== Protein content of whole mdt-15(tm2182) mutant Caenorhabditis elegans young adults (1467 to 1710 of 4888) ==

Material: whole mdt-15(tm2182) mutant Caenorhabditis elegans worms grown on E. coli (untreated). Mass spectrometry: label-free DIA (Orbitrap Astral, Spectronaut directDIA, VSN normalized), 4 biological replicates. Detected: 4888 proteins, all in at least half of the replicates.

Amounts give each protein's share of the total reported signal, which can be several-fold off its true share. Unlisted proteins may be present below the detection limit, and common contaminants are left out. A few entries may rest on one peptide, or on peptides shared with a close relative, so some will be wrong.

rank	symbol	protein	share (ppm)	found in
1467	gst-5	Probable glutathione S-transferase 5	71	4/4
1468	upp-1	Uridine and thymidine phosphorylase	71	4/4
1469	CELE_R08E3.1	EGF-like domain-containing protein	71	4/4
1470	csn-6	COP9 signalosome complex subunit 6	71	4/4
1471	ttr-18	Transthyretin-like family protein	71	4/4
1472	prp-8	Pre-mRNA-splicing factor 8 homolog	71	4/4
1473	spt-16	FACT complex subunit spt-16	71	4/4
1474	CELE_F38B6.4	Trifunctional purine biosynthetic protein adenosine-3	71	4/4
1475	puf-12	Pumilio domain-containing protein 12	71	4/4
1476	B0035.15	Uncharacterized protein B0035.15	71	4/4
1477	eat-3	Dynamin-like GTPase OPA1, mitochondrial	71	4/4
1478	rab-18	Ras-related protein Rab-18	71	4/4
1479	CELE_F29B9.8	Serpentine Receptor, class T	71	4/4
1480	unc-18	Acetylcholine regulator unc-18	71	4/4
1481	brp-1	Bypass of Response to Pheromone in yeast	71	4/4
1482	CELE_Y55F3BR.6	SHSP domain-containing protein	71	4/4
1483	vps-29	Vacuolar protein sorting-associated protein 29	70	4/4
1484	CELE_K07C5.2	NADP-dependent oxidoreductase domain-containing protein	70	4/4
1485	nspg-7.1	DUF19 domain-containing protein	70	4/4
1486	unc-112	Protein unc-112	70	4/4
1487	nkb-3	Probable sodium/potassium-transporting ATPase subunit beta-3	70	4/4
1488	F54C8.7	Uncharacterized protein F54C8.7	70	4/4
1489	CELE_F54E2.1	CUB_2 domain-containing protein	70	4/4
1490	CELE_Y45F10B.13	Chitin-binding type-2 domain-containing protein	70	4/4
1491	lpin-1	LNS2/PITP domain-containing protein	70	4/4
1492	wah-1	Pyr_redox_2 domain-containing protein	70	4/4
1493	C50F4.16	Nudix hydrolase domain-containing protein	70	4/4
1494	elb-1	RNA polymerase II transcription factor SIII p18 subunit	70	4/4
1495	msa-1	Transmembrane protein	70	4/4
1496	ndx-6	Putative nudix hydrolase 6	70	4/4
1497	C46G7.2	Uncharacterized protein	70	4/4
1498	R05G6.4	Nitric oxide synthase-interacting protein homolog	70	4/4
1499	T09A5.5	Uncharacterized protein T09A5.5	69	4/4
1500	atg-3	Ubiquitin-like-conjugating enzyme ATG3	69	4/4
1501	gyg-2	glycogenin glucosyltransferase	69	4/4
1502	mrpl-40	Large ribosomal subunit protein mL40	69	4/4
1503	C44B7.5	Uncharacterized protein C44B7.5	69	4/4
1504	CELE_F18A1.7	Chondroitin proteoglycan 4 domain-containing protein	69	4/4
1505	zip-3	Transcription factor zip-3	69	4/4
1506	CELE_H05C05.1	RRM domain-containing protein	69	4/4
1507	sec-31	WD_REPEATS_REGION domain-containing protein	69	4/4
1508	pxl-1	Paxillin homolog 1	69	4/4
1509	tag-10	Protein TolB	69	4/4
1510	rps-27	Small ribosomal subunit protein eS27	69	4/4
1511	zwl-1	Protein zwilch homolog	68	4/4
1512	fubl-2	K Homology domain-containing protein	68	4/4
1513	CELE_F39H12.3	RIIa domain-containing protein	68	4/4
1514	CELE_F38A1.8	SRP54-type proteins GTP-binding domain-containing protein	68	4/4
1515	F32A5.4	Uncharacterized protein F32A5.4	68	4/4
1516	gsnl-1	Gelsolin-like protein 1	68	4/4
1517	CELE_F55F8.2	ATP-dependent RNA helicase	68	4/4
1518	faxc-1	GST N-terminal domain-containing protein	68	4/4
1519	CELE_F41H10.3	RNA-directed RNA polymerase	68	4/4
1520	ddx-19	RNA helicase	68	4/4
1521	CELE_Y53G8AR.9	C3H1-type domain-containing protein	68	4/4
1522	CELE_T28C6.7	Kinesin motor domain-containing protein	67	4/4
1523	hsp-16.48	Heat shock protein Hsp-16.48/Hsp-16.49	67	4/4
1524	dpf-3	Dipeptidyl Peptidase Four (IV) family	67	4/4
1525	CELE_R186.3	Signal recognition particle receptor subunit beta	67	4/4
1526	CELE_F59A2.5	ACT domain-containing protein	67	4/4
1527	aqp-2	Aquaporin-9	67	4/4
1528	CELE_Y69E1A.8	Protein FAR1-RELATED SEQUENCE	67	4/4
1529	CELE_F20D1.3	Protein Skeletor	67	4/4
1530	dhod-1	Dihydroorotate dehydrogenase (quinone), mitochondrial	67	4/4
1531	amph-1	Amphiphysin	67	4/4
1532	cpf-2	RRM domain-containing protein	67	4/4
1533	tbc-14	Rab-GAP TBC domain-containing protein	67	4/4
1534	ifo-1	Intermediate Filament Organize	67	4/4
1535	dnj-16	J domain-containing protein	67	4/4
1536	mev-1	Succinate dehydrogenase cytochrome b560 subunit, mitochondrial	67	4/4
1537	snr-7	Probable small nuclear ribonucleoprotein G	67	4/4
1538	CELE_Y38F2AR.12	5-oxoprolinase	67	4/4
1539	eif-3.E	Eukaryotic translation initiation factor 3 subunit E	66	4/4
1540	syf-2	Pre-mRNA-splicing factor syf-2	66	4/4
1541	ent-2	Equilibrative nucleoside transporter 3	66	4/4
1542	CELE_T21H3.1	Fungal lipase-like domain-containing protein	66	4/4
1543	hgrs-1	Hepatocyte growth factor-regulated tyrosine kinase substrate	66	4/4
1544	srap-1	Apple domain-containing protein	66	4/4
1545	ifc-1	Intermediate filament protein ifc-1	66	4/4
1546	taf-4	Transcription initiation factor TFIID subunit 4	66	3/4
1547	rrsr-1	Ribosome biogenesis regulatory protein homolog	66	4/4
1548	CELE_ZC84.7	Uncharacterized protein	66	4/4
1549	T19H12.2	Acidic leucine-rich nuclear phosphoprotein 32-related protein 2	66	4/4
1550	pnp-1	Purine nucleoside phosphorylase	66	4/4
1551	C17F4.7	MD-2-related lipid-recognition domain-containing protein	66	4/4
1552	emb-9	Collagen alpha-1(IV) chain	66	4/4
1553	C16C10.4	Probable histone deacetylase complex subunit SAP18	66	4/4
1554	CELE_R148.3	DUF4476 domain-containing protein	66	4/4
1555	mca-3	Calcium-transporting ATPase	66	4/4
1556	gst-42	Probable maleylacetoacetate isomerase	66	4/4
1557	skpo-1	Peroxidase skpo-1	66	4/4
1558	CELE_F53B3.6	RNA-binding protein 6	65	4/4
1559	nck-1	NCK (Non-Catalytic region of tyrosine Kinase) adaptor protein family	65	4/4
1560	guk-1	guanylate kinase	65	4/4
1561	csn-1	COP9 signalosome complex subunit 1	65	4/4
1562	pges-2	Prostaglandin E synthase 2	65	4/4
1563	trap-3	Translocon-associated protein subunit gamma	65	4/4
1564	syf-1	Pre-mRNA-splicing factor SYF1	65	4/4
1565	puf-3	PUM-HD domain-containing protein	65	4/4
1566	cyn-13	Peptidyl-prolyl cis-trans isomerase E	65	4/4
1567	maph-1.3	Microtubule-associated protein futsch	65	4/4
1568	C23H5.8	Reelin domain-containing protein	65	4/4
1569	faxc-2	Failed axon connections homolog	65	4/4
1570	let-630	Small ribosomal subunit protein mS39	65	4/4
1571	mrps-18C	Large ribosomal subunit protein uL3m	65	4/4
1572	gfi-1	ET module	65	4/4
1573	mrpl-28	Large ribosomal subunit protein bL28m	65	4/4
1574	CELE_F08F3.4	NAD-dependent epimerase/dehydratase domain-containing protein	65	4/4
1575	CELE_T23B3.2	Plasma membrane proteolipid 3	65	4/4
1576	faah-4	Monoglyceride lipase faah-4	64	4/4
1577	rae-1	mRNA export factor rae-1	64	4/4
1578	pptr-1	Serine/threonine-protein phosphatase 2A regulatory subunit pptr-1	64	4/4
1579	lon-8	Protein lon-8	64	4/4
1580	CELE_W07E11.1	glutamate synthase (NADH)	64	4/4
1581	rsks-1	Ribosomal protein S6 kinase beta	64	4/4
1582	cysl-2	Bifunctional L-3-cyanoalanine synthase/cysteine synthase	64	4/4
1583	C01A2.4	Charged multivesicular body protein 2b	64	4/4
1584	hil-5	Histone H1.5	64	4/4
1585	phf-5	PHD finger-like domain-containing protein 5A	64	4/4
1586	egrh-3	C2H2-type domain-containing protein	64	4/4
1587	C30H6.8	protein-disulfide reductase	64	4/4
1588	ppat-1	Amidophosphoribosyltransferase	64	4/4
1589	nucb-1	NUCleoBindin homolog	64	4/4
1590	ethe-1	Metallo-beta-lactamase domain-containing protein	64	4/4
1591	agt-1	Methylated-DNA--protein-cysteine methyltransferase	64	4/4
1592	acs-11	Fatty Acid CoA Synthetase family	64	4/4
1593	byn-1	Uncharacterized protein byn-1	64	4/4
1594	CELE_F07C3.2	UPF0506 domain-containing protein	63	4/4
1595	let-805	Fibronectin type-III domain-containing protein	63	4/4
1596	CELE_Y14H12B.1	C2H2-type domain-containing protein	63	4/4
1597	imph-1	K Homology domain-containing protein	63	4/4
1598	ddx-27	RNA helicase	63	4/4
1599	CELE_F17E9.4	TransThyretin-Related family domain	63	4/4
1600	cdd-2	Cytidine deaminase	63	4/4
1601	CELE_R09H10.5	EGF-like domain-containing protein	63	4/4
1602	cee-1	Conserved Edge Expressed protein	63	4/4
1603	cor-1	Coronin-like protein cor-1	63	4/4
1604	CELE_F38A5.2	TraB domain-containing protein	62	4/4
1605	rpb-8	Probable DNA-directed RNA polymerases I, II, and III subunit RPABC3	62	4/4
1606	hxk-3	Phosphotransferase	62	4/4
1607	dyci-1	WD_REPEATS_REGION domain-containing protein	62	4/4
1608	ebp-1	Microtubule End Binding Protein	62	4/4
1609	tnt-4	Troponin T, skeletal muscle	62	4/4
1610	gck-1	Germinal center kinase 1	62	4/4
1611	F44E2.6	Probable methionine-R-sulfoxide reductase B	62	4/4
1612	CELE_R09F10.5	Neuronal small secreted protein	62	3/4
1613	coq-6	Ubiquinone biosynthesis monooxygenase COQ6, mitochondrial	62	4/4
1614	erl-1	Erlin	62	4/4
1615	pnc-1	nicotinamidase	62	4/4
1616	CELE_F26F4.12	ANK_REP_REGION domain-containing protein	62	4/4
1617	tag-335	Mannose-1-phosphate guanylyltransferase catalytic subunit beta	62	4/4
1618	dpf-7	Dipeptidyl Peptidase Four (IV) family	62	4/4
1619	uba-2	SUMO-activating enzyme subunit uba-2	62	4/4
1620	ddb-1	DNA damage-binding protein 1	62	4/4
1621	cdc-5l	Cell division cycle 5-like protein	62	4/4
1622	hxk-2	Phosphotransferase	62	4/4
1623	C18B2.4	GRAM domain-containing protein	62	4/4
1624	mrpl-54	Large ribosomal subunit protein mL54	62	4/4
1625	msi-1	RNA-binding protein Musashi homolog 1	62	4/4
1626	phy-2	Prolyl 4-hydroxylase subunit alpha-2	62	4/4
1627	eelo-2	Peptidase M3A/M3B catalytic domain-containing protein	62	4/4
1628	ttll-12	Tubulin--tyrosine ligase-like protein 12	62	4/4
1629	ubc-13	Ubiquitin-conjugating enzyme E2 13	62	4/4
1630	CELE_T05H10.1	Ubiquitin carboxyl-terminal hydrolase 47	62	4/4
1631	gst-36	Probable glutathione S-transferase gst-36	62	4/4
1632	T26C12.1	2-hydroxyacyl-CoA lyase 2	62	4/4
1633	gldi-11	SURF6 homolog gldi-11	62	4/4
1634	prp-6	Pre-mRNA-processing factor 6	62	4/4
1635	CELE_H27A22.1	glutaminyl-peptide cyclotransferase	61	4/4
1636	arx-3	Actin-related protein 2/3 complex subunit	61	4/4
1637	CELE_F01F1.15	DUF3456 domain-containing protein	61	4/4
1638	nex-2	Annexin	61	4/4
1639	nfki-1	ANK repeat-containing protein nipk-1	61	3/4
1640	vwa-8	VWFA domain-containing protein	61	4/4
1641	ttc-36	Tetratricopeptide repeat protein 36	61	4/4
1642	CELE_W04B5.3	Galectin	61	4/4
1643	hpo-29	N-alpha-acetyltransferase 16, NatA auxiliary subunit	61	4/4
1644	trip-4	ASC-1	61	4/4
1645	vps-13	Vacuolar protein sorting-associated protein 13	61	4/4
1646	cnp-2	Calcineurin-interacting protein 2	61	4/4
1647	C29G2.6	Uncharacterized protein C29G2.6	61	4/4
1648	aprt-1	Adenine phosphoribosyltransferase	61	4/4
1649	mrpl-15	Large ribosomal subunit protein uL15m	61	4/4
1650	hil-3	Histone H1.3	61	4/4
1651	hpl-2	Chromobox protein homolog hpl-2	61	4/4
1652	zmp-4	Peptidase metallopeptidase domain-containing protein	61	4/4
1653	nfu-1	NFU1 iron-sulfur cluster scaffold homolog, mitochondrial	60	4/4
1654	lron-7	LRRCT domain-containing protein	60	4/4
1655	tmed-10	Transmembrane emp24 domain-containing protein bai	60	4/4
1656	CELE_Y39B6A.1	Histidine-rich glycoprotein-like	60	4/4
1657	C27B7.5	CCHC-type domain-containing protein	60	4/4
1658	snt-6	C2 domain-containing protein	60	3/4
1659	mrpl-38	Large ribosomal subunit protein mL38	60	4/4
1660	CELE_R13D11.4	N-acetyltransferase domain-containing protein	60	4/4
1661	mrpl-50	Large ribosomal subunit protein mL50	60	4/4
1662	CELE_F41D9.2	DOMON domain-containing protein	60	4/4
1663	mex-5	Zinc finger protein mex-5	60	4/4
1664	gtf-2f1	Transcription initiation factor IIF subunit alpha	60	4/4
1665	CELE_F56C9.6	ZM domain-containing protein	60	4/4
1666	K02D10.1	Putative NipSnap protein K02D10.1	60	4/4
1667	aqp-8	Aquaporin-9	60	4/4
1668	vps-35	Vacuolar protein sorting-associated protein 35	60	4/4
1669	dhc-4	Dynein heavy chain linker domain-containing protein	60	4/4
1670	K02F3.2	Probable calcium-binding mitochondrial carrier K02F3.2	60	4/4
1671	tbcb-1	Tubulin-specific chaperone B	60	4/4
1672	wago-4	Argonaute protein wago-4	60	4/4
1673	2O16	2O16	60	4/4
1674	emb-5	Suppressor of Ty 6 homolog	60	4/4
1675	CELE_ZK829.7	Enoyl reductase (ER) domain-containing protein	60	4/4
1676	dnc-1	Dynactin subunit 1	60	4/4
1677	C23H3.2	DUF3810 domain-containing protein	60	4/4
1678	CELE_F19B6.1	Uridine kinase	60	4/4
1679	pcbd-1	Putative pterin-4-alpha-carbinolamine dehydratase	59	4/4
1680	prp-4	Pre-mRNA processing factor 4 (PRP4)-like domain-containing protein	59	4/4
1681	prp-31	U4/U6 small nuclear ribonucleoprotein Prp31	59	4/4
1682	C18A3.3	Probable rRNA-processing protein EBP2 homolog	59	4/4
1683	CELE_F07A11.5	Ribokinase	59	4/4
1684	prg-1	Piwi-like protein 1	59	4/4
1685	C48B6.2	U3 small nucleolar ribonucleoprotein protein imp3	59	4/4
1686	C49C3.4	EGF-like domain-containing protein	59	4/4
1687	mrpl-24	Large ribosomal subunit protein uL24m	59	4/4
1688	rnp-3	RRM domain-containing protein	59	4/4
1689	cpt-1	Carnitine O-palmitoyltransferase	59	4/4
1690	ubxn-6	UBX domain-containing protein 6	59	4/4
1691	snpn-1	SNAPIN protein homolog	59	4/4
1692	clc-6	Clc-like protein	59	4/4
1693	dhrs-4	Dehydrogenase/reductase SDR family member 4	59	4/4
1694	CELE_Y38F1A.1	Exocyst complex component Sec10	59	4/4
1695	osm-11	Notch ligand osm-11	59	4/4
1696	C53A5.9	Kelch repeat protein	59	4/4
1697	fard-1	Fatty acyl-CoA reductase	59	4/4
1698	mvk-1	Mevalonate kinase	59	4/4
1699	tpxl-1	TPX2 domain-containing protein	59	4/4
1700	tbb-4	Tubulin beta-4 chain	59	4/4
1701	abi-1	SH3 domain-containing protein	59	4/4
1702	fcp-1	RNA polymerase II subunit A C-terminal domain phosphatase	59	4/4
1703	tpan-1	Antitoxin	59	4/4
1704	lin-52	Protein lin-52	59	4/4
1705	adbp-1	Adr-2-binding protein 1	59	4/4
1706	fubl-3	K Homology domain-containing protein	59	4/4
1707	raga-1	GTP-binding protein	58	4/4
1708	cyp-14a5	CYtochrome P450 family	58	4/4
1709	CELE_ZK228.4	N-acetyltransferase domain-containing protein	58	4/4
1710	snr-5	Probable small nuclear ribonucleoprotein F	58	4/4